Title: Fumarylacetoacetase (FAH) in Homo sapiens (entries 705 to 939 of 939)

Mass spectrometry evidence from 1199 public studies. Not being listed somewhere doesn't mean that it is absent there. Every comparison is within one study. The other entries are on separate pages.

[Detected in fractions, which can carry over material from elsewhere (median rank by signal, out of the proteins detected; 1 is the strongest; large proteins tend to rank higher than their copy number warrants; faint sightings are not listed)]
foreskin fibroblasts, cytoplasm; rank 730 of 5900 (1 study)
fibroblasts, cytosol; rank 770 of 6100 (1 study)
neutrophils, cytosol; rank 380 of 1500 (1 study)
liver, microsomes; rank 610 of 3800 (1 study)
liver, RIPA-insoluble fraction; rank 400 of 1600 (1 study)
fibroblasts, cytosol (Homo sapiens with Murine respirovirus); rank 780 of 5900 (1 study)
angular gyrus, sarkosyl-insoluble fraction; rank 650 of 4000 (1 study)
AsPC-1 cells, culture medium; rank 390 of 1300 (1 study)
H2228 cells, culture medium; rank 390 of 1300 (1 study)
MEG-01 cells, secretome; rank 530 of 2300 (1 study)
3D bone model, culture medium; rank 540 of 2300 (1 study)
HPDE cells, culture medium; rank 510 of 2000 (1 study)
glomerulus, cellular fraction; rank 580 of 2300 (1 study)
HEK293F cells, cytoplasm; rank 960 of 5700 (1 study)
pancreatic stellate cells, culture medium; rank 630 of 2100 (1 study)
lung cancer cell lines, culture medium; rank 890 of 4100 (1 study)
IMR-90 cells, soluble fraction; rank 1200 of 7100 (1 study)
engineered vascular tissue, soluble extract; rank 1300 of 8100 (1 study)
colorectal cancer organoids, culture medium; rank 850 of 3700 (1 study)
cancer-associated fibroblasts, culture medium; rank 940 of 4100 (1 study)
PC-3 cells, extracellular vesicles; rank 920 of 3600 (1 study)
colorectal cancer cell lines, culture medium; rank 1000 of 4100 (1 study)
amniotic fluid, extracellular vesicles; rank 960 of 3400 (1 study)
kidney organoids, cellular fraction; rank 1100 of 4100 (1 study)
MDA-MB-231 cells, cytosol; rank 1200 of 4200 (1 study)
pancreatic cancer cell lines, culture medium; rank 1200 of 4100 (1 study)
spinal cord, synaptoneurosomes; rank 1500 of 5500 (1 study)
K562 cells, NP-40-soluble fraction; rank 1600 of 5400 (1 study)

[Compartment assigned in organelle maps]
cytosol; U2OS cells, Flp-In 293 cells, HFFF2 cells, HEK293 cells, SGBS adipocytes, SGBS preadipocytes, THP-1 cells, iPSC-CMs, A549 cells

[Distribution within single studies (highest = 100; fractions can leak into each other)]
haematopoietic and lymphoid cancer cell lines 100, autonomic ganglia cancer cell lines 82, skin cancer cell lines 67, kidney cancer cell lines 61, down to endometrium cancer cell lines 23
SK-BR-3 cells 100, LCC2 cells 71, HCC1569 cells 58, HCC1954 cells 55, down to BT-549 cells 27
HCC1419 cells 100, T47D cells 81, MDA-MB-157 cells 68, BT-20 cells 66, down to CAL-51 cells 43
MDA-MB-453 cells 100, MDA-MB-231 cells 88, MDA-MB-468 cells 71, HCC2157 cells 67, down to BT-549 cells 38
hepatocytes 100, Kupffer cells 5, liver sinusoidal endothelial cells 2, hepatic stellate cells 2
foreskin fibroblasts 100, induced pluripotent stem cells 30, embryoid bodies 25
HT-29 cells 100, RKO cells 65, induced pluripotent stem cells 48
foreskin fibroblasts 100, embryoid bodies 64, embryonic stem cells 57
A-498 cells 100, Caki-2 cells 94, ACHN cells 17, Caki-1 cells 15, down to ECRF24 cells 14
MDA-MB-415 cells 100, BT-20 cells 27, HCC1937 cells 16, T47D cells 14, down to MCF7 cells 7
U-937 cells 100, ME-1 cells 80, HEL92.1.7 cells 61, SKM-1 cells 58, down to RS4;11 cells 9
SK-MEL-3 cells 100, SK-MEL-1 cells 53, RPMI-7951 cells 40, G-361 cells 19, down to A375 cells 11
PEER cells 100, BE-13 cells 93, MOLT-16 cells 91, MOLT-17 cells 79, down to NALM-6 cells 18
TT cells 100, SU.86.86 cells 95, KYSE-270 cells 32, COR-L24 cells 1
foreskin fibroblasts 100, embryonic stem cells 40, 2102Ep cells 23
fractions of trophectoderm stem cells: extracellular vesicles 100, whole 42
SK-N-AS cells 100, Jurkat cells 80, HEK293T cells 42, CAL-33 cells 42
adipocytes 100, white adipose tissue 33, stromal vascular fraction 4
RPE1 cells 100, U2OS cells 65, HEK293T cells 41, HCT116 cells 12
SNU-387 cells 100, HepG2 cells 79, HuH-1 cells 49, PLC/PRF/5 cells 31, down to HLF cells 8
K562 cells 100, NCI-H2030 cells 54, A431 cells 53, SK-MEL-2 cells 45, down to SK-MEL-147 cells 16
AsPC-1 cells 100, PANC-1 cells 50, Panc 10.05 cells 45, SW1990 cells 42, down to HPAC cells 33
SNU-387 cells 100, HepG2 cells 79, HuH-1 cells 50, PLC/PRF/5 cells 30, down to HLF cells 8
NCI-H1437 cells culture medium 100, NCI-H1975 cells culture medium 61, NCI-H23 cells culture medium 26
JHOC-5 cells 100, CaOV3 cells 85, SK-OV-3 cells 81, ES-2 cells 73, down to IGROV1 cells 27
fractions of neural stem cells: cytosol 100, whole 86, nucleus 33
MOLM-16 cells 100, K562 cells 64, NOMO-1 cells 46
fractions of MDA-MB-231 cells: large extracellular vesicles 100, blebbisomes 49, motile vesicles 46, small extracellular vesicles 23

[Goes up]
PeS-9 (4 µM, 48 h) vs DMSO vehicle — human 22Rv1 prostate cancer cells — 1.7x (n=3)
22Rv1 prostate cancer cells vs benign RWPE-1 cells, both in MEM — human 22Rv1 prostate cancer cells vs human RWPE-1 benign prostate epithelial cells — 4.6x (n=3)
actinomycin D + nutlin-3a vs untreated — human A549 lung carcinoma cells (lysate) — 2.4x (n=3)
doxycycline-induced EWSR1-FLI1 knockdown vs untreated — human A673 Ewing sarcoma cells with doxycycline-inducible EWSR1-FLI1 shRNA — 1.9x (n=3)
EBV infection (2 days) vs uninfected — primary B cells isolated from human peripheral blood and cultured — 3.4x (n=3)
EBV infection (4 days) vs uninfected — primary B cells isolated from human peripheral blood and cultured — 8.6x (n=3)
EBV infection (7 days) vs uninfected — primary B cells isolated from human peripheral blood and cultured — 15x (n=3)
EBV infection (14 days) vs uninfected — primary B cells isolated from human peripheral blood and cultured — 20x (n=3)
EBV infection (28 days) vs uninfected — primary B cells isolated from human peripheral blood and cultured — 15x (n=3)
dilated cardiomyopathy vs healthy controls — blood plasma of adult humans depleted of 14 abundant proteins — 1.9x (n=25)
activated platelet-rich plasma vs platelet-poor plasma — blood plasma fractions of elderly patients after depletion of abundant proteins — 1.9x (n=32)
pulmonary arterial hypertension vs healthy control — blood plasma from adult humans — 1.9x (n=76)
c9+FTLD-TDP vs healthy control — brain tissue from human donors — 1.9x (n=10)
SARS-CoV-2 infection (24 h) vs mock — human Calu-3 cells — 1.5x (n=3)
hESC-macrophage engraftment vs no macrophages, day 3 — engineered cardiac microtissues from human embryonic stem cell-derived cardiomyocytes and fibroblasts — 2.1x (n=7)
subarachnoid hemorrhage vs control — cerebrospinal fluid from human patients — 1.8x (n=4)
conversion into adipocyte-like cells vs non-converted fibroblasts — normal human dermal fibroblasts cultured in vitro — 1.6x (n=6)
rosiglitazone vs solvent control — adipocytes differentiated in culture from stromal vascular fraction cells of human subcutaneous adipose tissue — 5.6x (n=7)
3D bioreactor vs 2D plate culture, exomeres — conditioned medium of human DiFi colorectal cancer cells — 9.8x (n=3)
3D bioreactor vs 2D plate culture, supermeres — conditioned medium of human DiFi colorectal cancer cells — 2.7x (n=3)
STIL vs FOXJ1-negative epithelium — laser-microdissected epithelial cells from human fallopian tube lesions and high-grade serous carcinoma — 2x (n=8)
cerebral amyloid angiopathy vs non-demented controls (Braak 0-3) — frontal cortex tissue homogenates from human donors — 1.9x (n=5)
miR-497-5p mimic vs negative control mimic — human HCT116 colorectal cancer cells — 2x (n=3)
ATP5F1B knockout vs wild type — human HEK293 cells — 1.9x (n=3)
MG132 vs DMSO in cysteine-free medium — human HEK293T cells — 2.5x (n=4)
day 12 of hepatogenic differentiation vs day 0 undifferentiated — human induced pluripotent stem cells undergoing hepatogenic differentiation — 2.8x (n=4)
day 12 of HC3X differentiation vs day 0 undifferentiated — human induced pluripotent stem cells undergoing hepatogenic differentiation — 7x (n=4)
day 20 of HC3X differentiation vs day 0 undifferentiated — human induced pluripotent stem cells undergoing hepatogenic differentiation — 7x (n=4)
miR-940 overexpression vs control pre-miR transfection — human HT-1080 fibrosarcoma cells — 2.5x (n=4)
PSTK knockout vs wild type — human HT-1080 cells — 3.5x (n=5)
PSTK knockout vs wild type, both treated with BSO — human HT-1080 cells — 3.2x (n=5)
ionizing radiation-induced senescence vs proliferating cells — human hTERT RPE-1 retinal pigment epithelial cells — 1.5x (n=4)
day 7 vs day 0 of differentiation — human imBMEP-A immortalized bone marrow erythroid progenitor cells — 1.6x (n=8)
Inflachromene (5 days) vs untreated — proliferative early-passage human IMR90 lung fibroblasts — 2.4x (n=3)
serum starvation (0.01% FBS, 1 day) vs complete medium — proliferative early-passage human IMR90 lung fibroblasts — 1.6x (n=3)
induced hepatocytes vs iPSCs, both control — induced hepatocytes differentiated from human iPSCs in culture vs human induced pluripotent stem cells — 1.8x (n=5)
day 8 vs day 0 of neuronal differentiation — H9 human embryonic stem cells differentiating into induced neurons by NGN2 induction — 1.4x (n=2)
day 10 vs day 0 of neuronal differentiation — H9 human embryonic stem cells differentiating into induced neurons by NGN2 induction — 1.6x (n=2)
day 12 vs day 0 of neuronal differentiation — H9 human embryonic stem cells differentiating into induced neurons by NGN2 induction — 1.5x (n=2)
FAM134A/B/C, TEX264 and CCPG1 quintuple knockout vs wild type — day-12 induced neurons derived from human H9 embryonic stem cells — 1.4x (n=3)
HSV-1 (MOI 0.1, 5 days) vs mock infection — human iPSC-derived (KOLF2.1J) neurons differentiated for 21 days — 1.6x (n=3)
day 21 of differentiation vs day 0 iPSCs — human Ff-I01 iPSCs differentiated into hepatocyte-like cells in 2D culture — 2.3x (n=3)
differentiation day 4 (96 h) vs proliferating myoblasts (day -1) — immortalized human KM155C25 skeletal muscle satellite cells — 1.4x (n=3)
middle-aged (48-64 years) vs young (18-22 years) transparent lenses — urea-insoluble fraction of human lenses — 7.7x (n=4)
hepatocellular carcinoma vs intrahepatic cholangiocarcinoma on normal liver — fresh-frozen tumour tissue from patients with liver or bile duct cancers — 7x (n=6)
apalutamide-resistant vs parental — human LNCaP prostate cancer cells grown in 2D culture — 2.2x (n=3)
apalutamide-resistant vs parental — human LNCaP prostate cancer cells grown as 3D organoids in matrix — 1.7x (n=4)
LNCaP prostate cancer cells vs benign RWPE-1 cells, both in MEM — human LNCaP prostate cancer cells vs human RWPE-1 benign prostate epithelial cells — 5.7x (n=3)
lung adenocarcinoma vs matched adjacent normal lung — surgically resected lung tissue from lung adenocarcinoma patients — 3.4x (n=22)
classical Hodgkin lymphoma cells vs germinal centre B cells — laser-microdissected cells from FFPE lymph node tissue of a patient with composite lymphoma — quantified only in cHL (n=4, technical repeats)
cisplatin-resistant vs cisplatin-sensitive — human MDA-MB-231 triple-negative breast cancer cells — 3.6x (n=3)
palbociclib (7 days) vs DMSO, in serum-containing medium — human MDA-MB-231 breast cancer cells — 1.4x (n=2)
palbociclib (7 days) vs DMSO, serum-free medium for the last 24 h — human MDA-MB-231 breast cancer cells — 1.5x (n=3)
palbociclib (7 days) vs DMSO — serum-free culture medium of human MDA-MB-231 breast cancer cells — 1.4x (n=3)
MDA-MB-231 triple-negative breast cancer cells vs non-tumorigenic MCF-10A cells — human MDA-MB-231 breast cancer cells vs human MCF-10A breast epithelial cells — 2.6x (n=9)
radioresistant vs parental (radiosensitive) — human MDA-MB-231 triple-negative breast cancer cells — 2.6x (n=3)
Plasmax vs DMEM culture medium — human MDA-MB-231BR breast cancer cells — quantified only in Plasmax (n=3)
E14 (1 µM, 18 h) vs DMSO — human MM.1S multiple myeloma cells — 1.6x (n=4)
M2a (M-CSF, then IL-4 and IL-13) vs M1 (GM-CSF, then LPS and IFN-γ) — primary human monocyte-derived macrophages differentiated in vitro from blood CD14+ monocytes — 4.2x (n=4)
M2c (M-CSF, then IL-10) vs M1 (GM-CSF, then LPS and IFN-γ) — primary human monocyte-derived macrophages differentiated in vitro from blood CD14+ monocytes — 3.1x (n=4)
day 21 neural stem cells vs day 0 iPSCs — 3D neural stem cell spheroids derived from human SBAD2 iPSCs by neural induction vs human SBAD2 induced pluripotent stem cells — 1.7x (n=5)
radioresistant OE33R vs parental radiosensitive OE33P — human OE33 oesophageal adenocarcinoma cells — 1.8x (n=4)
PC3 prostate cancer cells vs benign RWPE-1 cells, both in MEM — human PC3 prostate cancer cells vs human RWPE-1 benign prostate epithelial cells — 3.5x (n=3)
day 8 vs day 0 of neuronal induction, 2D culture — human ReNcell neural stem cells differentiated into neurons — 1.5x (n=2)
day 18 vs day 0 of neuronal induction, 2D culture — human ReNcell neural stem cells differentiated into neurons — 2.4x (n=2)
FT671 vs DMSO, undifferentiated — human SH-SY5Y neuroblastoma cells — 1.7x (n=3)
differentiation for 10 days vs undifferentiated, wild type — human SH-SY5Y neuroblastoma cells — 3.3x (n=3)
2 days after wounding vs 1 day after wounding — full-thickness skin biopsies from leg wounds of healthy older adults — 1.3x (n=14)
abrocitinib 4 weeks vs before treatment, lesional skin — skin tape strips from adults with moderate-to-severe atopic dermatitis, abrocitinib arm — 2.7x (n=11)
chronic vs acute stimulation at day 8 — in vitro stimulated primary human T cells — 1.7x (n=3)
semantic dementia vs non-demented controls — laser-microdissected grey matter of temporal cortex from human post-mortem brain — 2.1x (n=22)
early-onset Alzheimer's disease vs age-matched cognitively unimpaired younger controls — post-mortem middle temporal lobe grey matter from human donors — 3.6x (n=11)
late-onset Alzheimer's disease vs age-matched cognitively unimpaired older controls — post-mortem middle temporal lobe grey matter from human donors — 1.8x (n=31)
recipients 1 year after transplantation vs donors before transplantation — urine of people in living kidney transplantation — 4.7x (n=4)
etoposide-resistant WERI-ETOR vs parental WERI-RB1 — human WERI-RB1 retinoblastoma cells — 2.2x (n=5)

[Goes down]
PRDX6 knockdown vs control siRNA — human A549 lung carcinoma cells — 1.6x (n=3)
about 26 weeks vs about 20 weeks of gestation — albumin-depleted amniotic fluid from pregnant women — 1.3x (n=7)
about 31-33 weeks vs about 20 weeks of gestation — albumin-depleted amniotic fluid from pregnant women — 1.5x (n=7)
term vs second trimester gestation — extracellular vesicles isolated from human amniotic fluid — 2x (n=6)
osteogenic induction for 14 days vs growth medium (day 0), control shRNA cells — human ASC/TERT1 adipose-derived mesenchymal stem cells carrying a control shRNA vector — 1.7x (n=3)
4 months after COVID-19 vs acute phase — serum from human adults depleted of abundant proteins — 1.5x (n=16)
78 weeks of antiviral treatment vs baseline — serum of patients with chronic hepatitis B — 1.7x (n=103)
BT-549 triple-negative breast cancer cells vs non-tumorigenic MCF-10A cells — human BT-549 breast cancer cells vs human MCF-10A breast epithelial cells — 3.4x (n=9)
colorectal cancer tumor vs adjacent normal tissue — colon tissue from colorectal cancer patients — 1.5x (n=45)
cortical organoids (IDMA medium) vs undifferentiated iPSCs — 10-week cortical organoids differentiated from human induced pluripotent stem cells vs human induced pluripotent stem cells (UCLiOO017-A-1 line) — 4.6x (n=3)
14 days of differentiation (PBS) vs undifferentiated — human neural stem cells differentiated in culture for 14 days vs human neural stem cells in culture — 2x (n=3)
30 days of differentiation vs undifferentiated stem cells — human neocortex-derived neuroepithelial stem cell cultures — 1.6x (n=3)
60 days of differentiation vs undifferentiated stem cells — human neocortex-derived neuroepithelial stem cell cultures — 1.8x (n=3)
invasive carcinoma vs FOXJ1-negative epithelium — laser-microdissected epithelial cells from human fallopian tube lesions and high-grade serous carcinoma — 1.9x (n=6)
PFN1 overexpression vs empty vector — human NCI-H1299 lung adenocarcinoma cells — 7.4x (n=3)
BRG1 knockout after 8 months vs early time point — human HCT116 colorectal cancer cells — 1.5x (n=2)
FLAG-UPF3A overexpression vs wild type — human HEK293 cells — 1.9x (n=4)
chronic heat stress 39 °C for 1 day vs 37 °C, wild type — human HEK293T cells — 1.6x (n=3)
chronic heat stress 39 °C for 4 days vs 37 °C, wild type — human HEK293T cells — 2x (n=3)
two weeks vs one week in culture, untreated — 3D spheroids of primary human hepatocytes — 1.8x (n=3)
HCMV infection (72 h) vs mock, in wild-type cells — human HFF-1 foreskin fibroblasts — 1.8x (n=4)
HCMV infection (48 h) vs mock, in ZAP knockout cells — human HFF-1 foreskin fibroblasts — 1.7x (n=4)
HCMV infection (72 h) vs mock, in ZAP knockout cells — human HFF-1 foreskin fibroblasts — 1.6x (n=4)
MG132 (from 2 h after infection) vs no MG132, in vaccinia virus infection at 12 h — human HFFF-TERT fibroblasts — 1.4x (n=3)
Torin2 (24 h) vs DMSO — human HMC3 microglial cells — 1.7x (n=3)
day 2 vs day 0 of neuronal differentiation — H9 human embryonic stem cells differentiating into induced neurons by NGN2 induction — 1.3x (n=2)
day 7 of neuronal induction vs undifferentiated iPSCs — human iPSC-derived cells carrying doxycycline-inducible NGN2, cultured feeder-free — 2.2x (n=3)
day 14 of neuronal induction vs undifferentiated iPSCs — human iPSC-derived cells carrying doxycycline-inducible NGN2, cultured feeder-free — 2x (n=3)
JC polyomavirus infection (day 28) vs mock infection — small extracellular vesicles from the supernatant of human iPSC-derived astrocytes — 1.8x (n=4)
day 3 of neuronal differentiation vs undifferentiated iPSCs — human KOLF2.1J iPSCs differentiated into neurons in culture — 2.4x (n=5)
day 7 of neuronal differentiation vs undifferentiated iPSCs — human KOLF2.1J iPSCs differentiated into neurons in culture — 2.2x (n=5)
day 10 of neuronal differentiation vs undifferentiated iPSCs — human KOLF2.1J iPSCs differentiated into neurons in culture — 2.2x (n=5)
day 14 of neuronal differentiation vs undifferentiated iPSCs — human KOLF2.1J iPSCs differentiated into neurons in culture — 1.6x (n=5)
day 4 of differentiation vs day 0 iPSCs — human Ff-I01 iPSCs differentiated into hepatocyte-like cells in 2D culture — 2.2x (n=2)
day 7 of differentiation vs day 0 iPSCs — human Ff-I01 iPSCs differentiated into hepatocyte-like cells in 2D culture — 5.2x (n=3)
day 9 of differentiation vs day 0 iPSCs — human Ff-I01 iPSCs differentiated into hepatocyte-like cells in 2D culture — 4.5x (n=3)
day 11 of differentiation vs day 0 iPSCs — human Ff-I01 iPSCs differentiated into hepatocyte-like cells in 2D culture — 2.8x (n=3)
erdafitinib-resistant vs parental — human JMSU1 bladder cancer cells — 1.6x (n=3)
chronic BRAF-inhibitor resistant vs parental, both DMSO-treated — human K029A melanoma cells — 5.6x (n=3)
imatinib-resistant ImR vs parental K562, both drug-free — human K562 chronic myeloid leukemia cells and their imatinib-resistant derivative ImR — 2.6x (n=4)
day 34 vs day 22 of differentiation — kidney organoids differentiated from human induced pluripotent stem cells — 2x (n=3)
hepatocellular carcinoma tumor vs adjacent non-tumor tissue — liver tissue from patients with hepatocellular carcinoma — 4x (n=124)
hepatocellular carcinoma tumor vs matched adjacent non-tumor tissue — liver tissue of hepatocellular carcinoma patients — 2.5x (n=8)
lymphocyte-rich hepatocellular carcinoma vs adjacent normal tissue — formalin-fixed paraffin-embedded liver tissue from patients with hepatocellular carcinoma — 2.8x (n=13)
hepatocellular carcinoma tumor vs adjacent non-tumorous liver — immune cell-depleted cell pellets (tumor, hepatocyte and stromal cells) from liver tissue of patients with hepatocellular carcinoma — 2.9x (n=29)
severe alcohol-related hepatitis vs healthy liver — RIPA-soluble protein fraction of human liver tissue — 3.3x (n=11)
alcohol-related cirrhosis vs healthy liver — RIPA-soluble protein fraction of human liver tissue — 1.6x (n=11)
severe alcohol-related hepatitis vs alcohol-related cirrhosis — RIPA-soluble protein fraction of human liver tissue — 1.7x (n=12)
severe alcohol-related hepatitis vs healthy liver — RIPA-insoluble protein fraction of human liver tissue — 2.5x (n=11)
day 15 of differentiation vs day 0, wild type — human LUHMES cells differentiated towards neurons in culture — 3.1x (n=3)
large cell neuroendocrine carcinoma vs adenocarcinoma — early-stage non-small cell lung cancer tumours — 1.6x (n=10)
M1 polarization (LPS + IFN-gamma) vs M2 polarization (IL-4 + IL-13) — in vitro polarized macrophages derived from blood monocytes of healthy donors — 2.5x (n=3)
KANSL2 overexpression vs empty-vector control — human NCI-H929 multiple myeloma cells — 1.3x (n=4)
JNJ-64619178 plus indisulam (96 h) vs DMSO — human PSN1 pancreatic cancer cells — 2x (n=8)
500 nM decitabine vs untreated — human SKOV3-IP1 ovarian cancer cells — 1.6x (n=3)
hTERT and SV40 T antigen immortalized vs wild type — human TIG-3 diploid fibroblasts — 1.6x (n=4)
temozolomide for 6 days vs untreated — human U251 glioblastoma cells under continuous temozolomide treatment — 1.5x (n=5)
CKD stage 5 vs CKD stage 1 — urine of adult people — 2.5x (n=9)

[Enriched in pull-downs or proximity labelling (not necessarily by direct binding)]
CD9-TurboID vs cytosolic TurboID, 30 min biotin — streptavidin pull-downs of biotinylated proteins from CD9-knockout human A549 lung epithelial cells — 2.5x (n=3)
probe-labelled vs no-probe control, in normal tumor-adjacent tissue — normal tumor-adjacent lung tissue of non-small cell lung cancer patients — quantified only in NTA probe (n=10)
1 µM XO44 probe vs no probe (DMSO only) — XO44 probe pull-downs from human MV4-11 cells — 9.1x (n=2)
673A-Ald probe pull-down vs DMSO no-probe control — streptavidin pull-downs from human cells with doxycycline-induced NRAS Q61R expression after 14 days of senescence induction — 3.2x (n=4)
3D spheres enriched for cancer stem cells vs adherent 2D culture — primary high-grade serous ovarian cancer cells derived from patient ascites and cultured ex vivo — 4.2x (n=10)

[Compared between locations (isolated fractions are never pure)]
embryonal carcinoma cells vs foreskin fibroblasts — Homo sapiens — 3.5x lower (n=3)
late vs early endosomes, infected without amphotericin B — Homo sapiens A549 cells — 1.7x higher (n=3)
primary adipocytes vs stromal vascular fraction — Homo sapiens — 21x higher (n=7)
blood outgrowth endothelial cells vs umbilical vein endothelial cells, both untreated — Homo sapiens — 2x higher (n=3)
density fraction 4 (endo-lysosomal-enriched EVs) vs fraction 1 (plasma membrane-enriched EVs) — extracellular vesicles isolated by density gradient from postmortem brain tissue of individuals with Alzheimer's disease — 2.1x lower (n=8)
density fraction 7 (mitochondria-enriched EVs) vs fraction 4 (endo-lysosomal-enriched EVs) — extracellular vesicles isolated by density gradient from postmortem brain tissue of individuals with Alzheimer's disease — 1.9x lower (n=8)
density fraction 8 vs fraction 1 — extracellular vesicles isolated by density gradient from postmortem brain tissue of individuals with Alzheimer's disease — 5.9x lower (n=5)
nucleus vs cytosol, resting cells — Homo sapiens CD4+ T cells — 7.5x lower (n=3)
membrane/organelle fraction vs cytosol, resting cells — Homo sapiens CD4+ T cells — 3.6x lower (n=3)
isolated cerebral vessels vs bulk cortical tissue — cortical brain tissue of healthy adult humans — 8.4x lower (n=4)
supermeres vs extracellular vesicle pellet, 2D culture — conditioned medium of human DiFi colorectal cancer cells — quantified only in Supermere 2D (n=3)
exomeres vs extracellular vesicle pellet, 3D culture — conditioned medium of human DiFi colorectal cancer cells — 10x higher (n=3)
supermeres vs extracellular vesicle pellet, 3D culture — conditioned medium of human DiFi colorectal cancer cells — 11x higher (n=3)
embryonic stem cells vs foreskin fibroblasts — Homo sapiens — 2.3x lower (n=3)
epithelium overlying fibroblastic foci vs IPF alveoli — laser-capture microdissected formalin-fixed lung tissue from humans — 1.6x lower (n=11)
FOXJ1-positive vs FOXJ1-negative epithelium — laser-microdissected epithelial cells from human fallopian tube lesions and high-grade serous carcinoma — 2.2x lower (n=25)
fibroblastic foci vs IPF alveoli — laser-capture microdissected formalin-fixed lung tissue from humans — 2.3x lower (n=12)
fibroblasts vs iPSCs — Homo sapiens — 3.3x higher (n=3)
foreskin fibroblasts vs H9 embryonic stem cells — Homo sapiens — 1.8x higher (n=3)
foreskin fibroblasts vs HS980 embryonic stem cells — Homo sapiens — 1.7x higher (n=3)
immortalized HCMEC/D3 cells vs primary HBMVEC — Homo sapiens — 3x higher (n=3)
nuclear fraction vs cytoplasmic fraction — Homo sapiens HEK293F cells — 9.5x lower (n=4)
hepatic stellate cells vs hepatocytes — Homo sapiens — 62x lower (n=3)
HepG2 cells vs PH5CH hepatocytes — Homo sapiens — 6.5x higher (n=3)
HT-29 cells vs iPSCs — Homo sapiens — 2.1x higher (n=3)
KURAMOCHI vs NIHOVCAR3 cells — Homo sapiens — 1.5x higher (n=6)
liver sinusoidal endothelial cells vs hepatocytes — Homo sapiens — 56x lower (n=3)
MoVes vs small EVs — extracellular vesicles from human MDA-MB-231 breast cancer cells — 2x higher (n=3)
monocytes vs CD8+ T cells — Homo sapiens — 5.3x higher (n=4)
extracellular vesicle fraction vs soluble factor fraction — serum-free conditioned medium of human MRC5 lung fibroblasts — 2.9x lower (n=5)
nucleus vs whole cell input — human neural stem cells — 2.4x lower (n=4)
nucleus vs cytosol — human neural stem cells — 3x lower (n=4)
ductal organoids vs exocrine tissue — Homo sapiens — 3.4x lower (n=2)
PC3 vs 22RV1 cells, both vehicle controls in full medium — Homo sapiens — 1.8x higher (n=2)
RKO cells vs iPSCs — Homo sapiens — 1.4x higher (n=3)
subacromial bursa vs supraspinatus tendon — Homo sapiens — 2x higher (n=7)
fibroblast-like synoviocytes vs mesenchymal stromal cells — Homo sapiens — 2.3x higher (n=5)
extracellular vesicles vs whole cell lysate — Homo sapiens trophectoderm stem cells — 2.6x higher (n=6)
whole adipose tissue vs stromal vascular fraction — Homo sapiens — 7.9x higher (n=7)

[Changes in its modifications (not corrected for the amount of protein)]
T313 phosphorylation (P16930): 10% serum (10 min) vs untreated — human cardiac myocytes (HCM) in culture — 2.6x lower (n=4)